## ATEH1 (soluble epoxide hydrolase), Arabidopsis thaliana [Q9M9W5]

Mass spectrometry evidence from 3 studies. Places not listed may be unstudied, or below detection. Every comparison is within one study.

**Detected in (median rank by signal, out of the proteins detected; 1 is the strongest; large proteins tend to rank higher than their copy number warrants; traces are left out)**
seed; #840 of 4600 (2 studies, 750 to 940)

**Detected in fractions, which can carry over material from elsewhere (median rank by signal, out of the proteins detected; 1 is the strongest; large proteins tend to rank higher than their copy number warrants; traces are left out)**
seed, monosomes; #1000 of 6300 (1 study)
seed, polysomes; #1500 of 6400 (1 study)

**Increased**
Cvi-0 vs Col-0, imbibed seeds, monosomal fraction [seeds of Arabidopsis thaliana accession Cvi-0 vs seeds of Arabidopsis thaliana accession Col-0]: 3.9-fold (n=3)
Cvi-0 vs Col-0, imbibed seeds, polysomal fraction [seeds of Arabidopsis thaliana accession Cvi-0 vs seeds of Arabidopsis thaliana accession Col-0]: 2.4-fold (n=3)